Gly-Phe

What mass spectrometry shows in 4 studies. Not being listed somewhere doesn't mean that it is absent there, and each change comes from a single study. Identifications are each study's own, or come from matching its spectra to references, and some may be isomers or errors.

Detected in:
- blood plasma (Homo sapiens)  1 study
- blood serum (Homo sapiens)  1 study
- liver (Homo sapiens)  1 study
- MDA-MB-231 cells (Homo sapiens)  1 study
- fruit (Phoenix dactylifera)  1 study

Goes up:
- hSPAR overexpression vs empty vector [human MDA-MB-231 breast cancer cells]: 14x (n=3)
- hSPAR-C overexpression vs empty vector [human MDA-MB-231 breast cancer cells]: 9.3x (n=3)